Gallus gallus NMD3 (60S ribosomal export protein NMD3)

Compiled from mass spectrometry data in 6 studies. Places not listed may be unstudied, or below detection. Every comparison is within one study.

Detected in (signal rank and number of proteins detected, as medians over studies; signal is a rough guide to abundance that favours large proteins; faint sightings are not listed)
- midbrain [no. 870 of 5800 (1 study)]
- DT40 cells [no. 1900 of 5100 (2 studies, 1700 to 2200)]
- bursa of Fabricius (Gallus gallus with Reticuloendotheliosis virus) [no. 2700 of 5600 (1 study)]
- chondrogenic micromass culture [no. 3800 of 5900 (1 study)]
- brain [no. 4000 of 6300 (1 study)]

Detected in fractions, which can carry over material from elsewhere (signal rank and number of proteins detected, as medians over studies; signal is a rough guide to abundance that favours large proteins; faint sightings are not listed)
- DT40 cells, chromatin [no. 1000 of 4200 (1 study)]